Title: rib1 (Probable GTP cyclohydrolase-2) in Schizosaccharomyces pombe

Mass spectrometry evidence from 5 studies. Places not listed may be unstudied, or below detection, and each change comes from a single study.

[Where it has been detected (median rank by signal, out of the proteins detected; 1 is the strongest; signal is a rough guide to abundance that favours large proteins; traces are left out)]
* cultured cells; no. 1500 of 2400 (3 studies, 870 to 1500)

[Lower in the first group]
* Schizosaccharomyces pombe whole-cell lysates | phosphate-free medium for 24 h vs before starvation | 1.4×
* culture medium of Schizosaccharomyces pombe cells grown in defined synthetic medium for 12 h | phosphate starvation for 12 h vs phosphate-replete medium | 1.9× (n=3)